== Protein composition of serum from unirradiated mice [1-176 of 352] ==

Blood was drawn from the eye fundus of mice that had received a sham (0 Gy) X-ray exposure as controls in a radiation time-course study, and the serum proteins were digested with trypsin and measured by data-independent acquisition mass spectrometry. The sample was taken on the first day of the time course.

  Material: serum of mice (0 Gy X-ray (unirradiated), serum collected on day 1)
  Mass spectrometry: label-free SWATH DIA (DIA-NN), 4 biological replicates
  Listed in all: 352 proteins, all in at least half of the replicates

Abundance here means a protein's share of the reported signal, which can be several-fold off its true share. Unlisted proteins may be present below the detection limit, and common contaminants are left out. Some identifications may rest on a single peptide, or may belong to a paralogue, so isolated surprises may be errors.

1. Albumin (Alb) [P07724] [49%]
2. Apolipoprotein A-I (Apoa1) [Q00623] [6.4%]
3. Carboxylesterase 1C (Ces1c) [P23953] [3%]
4. Serotransferrin (Tf) [Q921I1] [2.9%]
5. Alpha-1-antitrypsin 1-4 (Serpina1d) [Q00897] [2.4%]
6. Hemoglobin subunit beta-1 (Hbb-b1) [P02088] [2.3%]
7. Pregnancy zone protein (Pzp) [Q61838] [2.1%]
8. Complement C2 (C2) [P21180] [1.9%]
9. Alpha-1-antitrypsin 1-2 (Serpina1b) [P22599] [1.5%]
10. Complement C3 (C3) [P01027] [1.2%]
11. Alpha-2-HS-glycoprotein (Ahsg) [P29699] [1%]
12. Serine protease inhibitor A3K (Serpina3k) [P07759] [0.95%]
13. Murinoglobulin-1 (Mug1) [P28665] [0.94%]
14. Apolipoprotein A-IV (Apoa4) [P06728] [0.93%]
15. Alpha-1-antitrypsin 1-1 (Serpina1a) [P07758] [0.9%]
16. Kininogen-1 (Kng1) [O08677] [0.84%]
17. Apolipoprotein C-I (Apoc1) [P34928] [0.78%]
18. Vitamin D-binding protein (Gc) [P21614] [0.77%]
19. Hemopexin (Hpx) [Q91X72] [0.76%]
20. Hemoglobin subunit alpha (Hba) [P01942] [0.72%]
21. Transthyretin (Ttr) [P07309] [0.66%]
22. Immunoglobulin heavy constant mu (Ighm) [P01872] [0.6%]
23. Plasminogen (Plg) [P20918] [0.6%]
24. Ig gamma-1 chain C region secreted form (Ighg1) [P01868] [0.58%]
25. Antithrombin-III (Serpinc1) [P32261] [0.54%]
26. Immunoglobulin kappa constant (Igkc) [P01837] [0.5%]
27. Alpha-1-antitrypsin 1-3 (Serpina1c) [Q00896] [0.47%, detected in 3 of 4]
28. Apolipoprotein A-II (Apoa2) [P09813] [0.42%]
29. Ceruloplasmin (Cp) [Q61147] [0.4%]
30. Corticosteroid-binding globulin (Serpina6) [Q06770] [0.4%]
31. Beta-2-glycoprotein 1 (Apoh) [Q01339] [0.38%]
32. Gelsolin (Gsn) [P13020] [0.38%]
33. Histidine-rich glycoprotein (Hrg) [Q9ESB3] [0.35%]
34. Immunoglobulin heavy constant gamma 2B (Ighg2b) [P01867] [0.33%]
35. Prothrombin (F2) [P19221] [0.31%]
36. Glutathione peroxidase 3 (Gpx3) [P46412] [0.3%]
37. Protein AMBP (Ambp) [Q07456] [0.28%]
38. Ig gamma-2A chain C region, A allele (Ighg/Ighg2a) [P01863] [0.27%]
39. Apolipoprotein C-III (Apoc3) [P33622] [0.25%]
40. Fibronectin (Fn1) [P11276] [0.25%]
41. Inter-alpha-trypsin inhibitor heavy chain H2 (Itih2) [Q61703] [0.25%]
42. Carboxypeptidase N subunit 2 (Cpn2) [Q9DBB9] [0.24%]
43. Clusterin (Clu) [Q06890] [0.24%]
44. Vitronectin (Vtn) [P29788] [0.23%]
45. Apolipoprotein E (Apoe) [P08226] [0.21%]
46. Serum paraoxonase/arylesterase 1 (Pon1) [P52430] [0.21%]
47. Afamin (Afm) [O89020] [0.21%]
48. Platelet factor 4 (Pf4) [Q9Z126] [0.19%]
49. Inter alpha-trypsin inhibitor, heavy chain 4 (Itih4) [A6X935] [0.19%]
50. Alpha-2-antiplasmin (Serpinf2) [Q61247] [0.18%]
51. Alpha-1-acid glycoprotein 1 (Orm1) [Q60590] [0.16%]
52. Leucine-rich repeat-containing protein 45 (Lrrc45) [Q8CIM1] [0.16%]
53. Adiponectin (Adipoq) [Q60994] [0.16%]
54. Ig kappa chain V-V region HP R16.7 (P01644) [0.15%]
55. Apolipoprotein C-II (Apoc2) [Q05020] [0.15%]
56. Lumican (Lum) [P51885] [0.14%]
57. Complement factor H (Cfh) [P06909] [0.14%]
58. Serine protease inhibitor A3M (Serpina3m) [Q03734] [0.14%]
59. Complement factor B (Cfb) [P04186] [0.14%]
60. H-2 class I histocompatibility antigen, Q10 alpha chain (H2-Q10) [P01898] [0.13%]
61. Complement factor D (Cfd) [P03953] [0.13%]
62. Plasma protease C1 inhibitor (Serping1) [P97290] [0.13%]
63. Inhibitor of carbonic anhydrase (Inhca) [Q9DBD0] [0.13%]
64. Glia-derived nexin (Serpine2) [Q07235] [0.13%]
65. Interleukin-1 receptor accessory protein (Il1rap) [Q61730] [0.12%]
66. Lymphatic vessel endothelial hyaluronic acid receptor 1 (Lyve1) [Q8BHC0] [0.12%]
67. Fetuin-B (Fetub) [Q9QXC1] [0.12%]
68. Beta-2-microglobulin (B2m) [P01887] [0.12%]
69. Phosphatidylinositol-glycan-specific phospholipase D (Gpld1) [O70362] [0.12%]
70. Ig gamma-2A chain C region secreted form (P01864) [0.12%]
71. Complement factor I (Cfi) [Q61129] [0.11%]
72. Apolipoprotein M (Apom) [Q9Z1R3] [0.11%]
73. Thrombospondin-1 (Thbs1) [P35441] [0.1%]
74. Immunoglobulin kappa chain variable 6-17 (Igkv6-17) [P01633] [0.098%]
75. Retinol-binding protein 4 (Rbp4) [Q00724] [0.09%]
76. Ig gamma-3 chain C region (P03987) [0.087%]
77. Carboxypeptidase N catalytic chain (Cpn1) [Q9JJN5] [0.086%]
78. Ig alpha chain C region (P01878) [0.081%]
79. Inter-alpha-trypsin inhibitor heavy chain H1 (Itih1) [Q61702] [0.079%]
80. Zinc-alpha-2-glycoprotein (Azgp1) [Q64726] [0.078%]
81. Dehydrogenase/reductase SDR family member 7B (Dhrs7b) [Q99J47] [0.075%]
82. Properdin (Cfp) [P11680] [0.072%]
83. Heparin cofactor 2 (Serpind1) [P49182] [0.071%]
84. Protein Z-dependent protease inhibitor (Serpina10) [Q8R121] [0.067%]
85. Coagulation factor X (F10) [O88947] [0.067%]
86. Mannose-binding protein C (Mbl2) [P41317] [0.067%]
87. Complement C4-B (C4b) [P01029] [0.065%]
88. Transmembrane protease serine 13 (Tmprss13) [Q5U405] [0.062%]
89. Plasma kallikrein (Klkb1) [P26262] [0.061%]
90. Complement C5 (C5) [P06684] [0.059%]
91. Apolipoprotein B-100 (Apob) [E9Q414] [0.056%]
92. Leukemia inhibitory factor receptor (Lifr) [P42703] [0.055%]
93. Inter-alpha-trypsin inhibitor heavy chain H3 (Itih3) [Q61704] [0.055%]
94. Serine protease inhibitor A3C (Serpina3c) [P29621] [0.055%]
95. Angiotensinogen (Agt) [P11859] [0.054%]
96. Ig heavy chain V region AC38 205.12 (P06330) [0.053%]
97. Selenoprotein P (Selenop) [P70274] [0.049%]
98. Complement C1q subcomponent subunit C (C1qc) [Q02105] [0.049%]
99. Ig kappa chain V-II region 26-10 (P01631) [0.048%]
100. Sulfhydryl oxidase 1 (Qsox1) [Q8BND5] [0.047%]
101. Coagulation factor XII (F12) [Q80YC5] [0.046%]
102. Immunoglobulin J chain (Jchain) [P01592] [0.045%]
103. Receptor-type tyrosine-protein phosphatase N2 (Ptprn2) [P80560] [0.044%]
104. Ig kappa chain V-V region L6 (P01638) [0.039%]
105. Complement component C8 gamma chain (C8g) [Q8VCG4] [0.039%]
106. Phosphatidylcholine-sterol acyltransferase (Lcat) [P16301] [0.039%]
107. C4b-binding protein (C4bpa) [P08607] [0.039%]
108. Actin, cytoplasmic 1 (Actb/Actg1) [P60710] [0.039%]
109. Ig lambda-1 chain V region (P01723) [0.038%]
110. Mannose-binding protein A (Mbl1) [P39039] [0.037%]
111. Coagulation factor XIII B chain (F13b) [Q07968] [0.035%]
112. Guanine nucleotide-binding protein-like 1 (Gnl1) [P36916] [0.033%]
113. Insulin-like growth factor-binding protein complex acid labile subunit (Igfals) [P70389] [0.033%]
114. Progranulin (Grn) [P28798] [0.033%]
115. Epidermal growth factor receptor (Egfr) [Q01279] [0.032%]
116. Apolipoprotein C-IV (Apoc4) [Q61268] [0.031%]
117. CD5 antigen-like (Cd5l) [Q9QWK4] [0.031%]
118. N-acetylmuramoyl-L-alanine amidase (Pglyrp2) [Q8VCS0] [0.031%]
119. Platelet glycoprotein Ib alpha chain (Gp1ba) [O35930] [0.031%]
120. Apolipoprotein D (Apod) [P51910] [0.03%]
121. Odorant-binding protein 1a (Obp1a) [Q9D3H2] [0.03%]
122. Ig kappa chain V-III region PC 2880/PC 1229 (P01654) [0.03%]
123. Serine protease inhibitor A3G (Serpina3g) [Q5I2A0] [0.029%]
124. PHD finger protein 10 (Phf10) [Q9D8M7] [0.028%]
125. Actin, aortic smooth muscle (Acta2/Actg2) [P62737] [0.028%]
126. Complement component C8 beta chain (C8b) [Q8BH35] [0.027%]
127. Ig heavy chain V-III region J606 (P01801) [0.027%]
128. Ig kappa chain V-I region S107A (Igkv7-33) [P01632] [0.026%]
129. C-reactive protein (Crp) [P14847] [0.025%]
130. Complement C1r-A subcomponent (C1ra) [Q8CG16] [0.025%]
131. Serine protease inhibitor A3N (Serpina3n) [Q91WP6] [0.024%]
132. Ficolin-1 (Fcn1) [O70165] [0.024%]
133. Peptidase inhibitor 16 (Pi16) [Q9ET66] [0.024%]
134. Major urinary protein 2 (Mup2) [P11589] [0.024%]
135. Interferon alpha/beta receptor 2 (Ifnar2) [O35664] [0.023%]
136. Secretoglobin family 2B member 2 (Scgb2b2) [Q6UGQ3] [0.023%]
137. Talin-1 (Tln1) [P26039] [0.022%, detected in 3 of 4]
138. Complement C1q subcomponent subunit A (C1qa) [P98086] [0.022%]
139. Complement component C8 alpha chain (C8a) [Q8K182] [0.022%]
140. Odorant-binding protein 1b (Obp1b) [A2AEP0] [0.021%]
141. Ig kappa chain V-III region PC 7043 (P01665) [0.021%]
142. Complement component C9 (C9) [P06683] [0.021%]
143. Divergent protein kinase domain 2A (Dipk2a) [Q3USZ8] [0.021%]
144. Immunoglobulin kappa variable 5-48 (Igkv5-48) [P01642] [0.021%]
145. Ig heavy chain V region 6.96 (P18528) [0.02%]
146. Mannan-binding lectin serine protease 2 (Masp2) [Q91WP0] [0.02%]
147. ATP-binding cassette sub-family F member 3 (Abcf3) [Q8K268] [0.019%]
148. Ig kappa chain V-VI region NQ2-17.4.1 (P04940) [0.019%]
149. Murinoglobulin-2 (Mug2) [P28666] [0.019%]
150. Immunoglobulin kappa chain variable 12-41 (Igkv12-41) [P01635] [0.018%]
151. Lysosomal alpha-mannosidase (Man2b1) [O09159] [0.018%]
152. Ig kappa chain V-VI region NQ2-6.1 (P04945) [0.017%]
153. Complement C1s-1 subcomponent (C1s1) [Q8CG14] [0.017%]
154. Extracellular matrix protein 1 (Ecm1) [Q61508] [0.016%]
155. Ig lambda-1 chain C region (P01843) [0.016%]
156. Hepatocyte growth factor activator serine protease (Hgfac) [Q9R098] [0.016%]
157. Major urinary protein 18 (Mup18/Mup17/Mup6/…) [A2BIM8] [0.016%]
158. Ig heavy chain V region 441 (P01806) [0.016%]
159. Platelet glycoprotein V (Gp5) [O08742] [0.016%]
160. Vitamin K-dependent protein Z (Proz) [Q9CQW3] [0.016%]
161. Vitamin K-dependent protein S (Pros1) [Q08761] [0.015%]
162. Carbonic anhydrase 2 (Ca2) [P00920] [0.015%]
163. Ig lambda-2 chain C region (Iglc2) [P01844] [0.015%]
164. Mannan-binding lectin serine protease 1 (Masp1) [P98064] [0.015%]
165. Phospholipid transfer protein (Pltp) [P55065] [0.015%]
166. Ig heavy chain V region MOPC 47A (P01786) [0.014%]
167. Immunoglobulin kappa chain variable 9-120 (Igkv9-120) [P01639] [0.014%]
168. Fibulin-1 (Fbln1) [Q08879] [0.014%]
169. Serum amyloid A-4 protein (Saa4) [P31532] [0.013%]
170. Alpha-1B-glycoprotein (A1bg) [Q19LI2] [0.013%]
171. Trem-like transcript 1 protein (Treml1) [Q8K558] [0.013%]
172. Transferrin receptor protein 1 (Tfrc) [Q62351] [0.013%]
173. Protein Atg16l2 (Atg16l2) [Q6KAU8] [0.013%, detected in 3 of 4]
174. Tetranectin (Clec3b) [P43025] [0.013%]
175. Carboxypeptidase B2 (Cpb2) [Q9JHH6] [0.012%]
176. Ig kappa chain V-IV region S107B (P01680) [0.012%]

Albumin dominates, followed by apolipoprotein A-I, transferrin, the mouse alpha-1-antitrypsin family, complement components and the protease inhibitors murinoglobulin and pregnancy zone protein, the usual make-up of mouse serum. Haemoglobin chains rank among the more abundant proteins, which points to some red cell lysis during collection.